**PP_3383 Gluconate dehydrogenase, putative, Pseudomonas putida**

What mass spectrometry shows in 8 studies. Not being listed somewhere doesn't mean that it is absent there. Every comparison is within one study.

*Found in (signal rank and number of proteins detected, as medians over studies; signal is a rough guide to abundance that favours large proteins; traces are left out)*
• cultured cells	no. 650 of 2000 (8 studies, middle half 490 to 680)

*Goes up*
• Pseudomonas putida KT2440 strain HGL0640 cultured in M9 glucose medium; isoprenol vs no isoprenol: 1.5x (n=3)
• Pseudomonas putida KT2440 carrying an empty vector; 1 g/L isoprenol vs no isoprenol: 5x (n=4)
• Pseudomonas putida KT2440 CRISPRi strains engineered for isoprenol production; CRISPRi PP_0814+PP_0815+PP_1506 vs control strain: 3x (n=3)

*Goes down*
• Pseudomonas putida KT2440 wild-type strain cultures; acetate vs glucose as carbon source: 29x (n=3)
• Pseudomonas putida KT2440 engineered strain 2595; 48 h vs 8 h in deepwell plates: 1.8x (n=3)
• Pseudomonas putida KT2440 engineered strain 2595; 24 h vs 8 h in tubes: 6.9x (n=3)
• Pseudomonas putida KT2440 engineered strain 2595; 48 h vs 8 h in tubes: 9.9x (n=3)
• Pseudomonas putida KT2440 CRISPRi strains engineered for isoprenol production; CRISPRi PP_0751+PP_0814+PP_4189 vs control strain: 2x (n=3)
• Pseudomonas putida KT2440 CRISPRi strains engineered for isoprenol production; CRISPRi PP_0812+PP_0813+PP_0814 vs control strain: 2.1x (n=3)
• Pseudomonas putida KT2440 CRISPRi strains engineered for isoprenol production; CRISPRi PP_0812+PP_0813+PP_4189 vs control strain: 1.9x (n=3)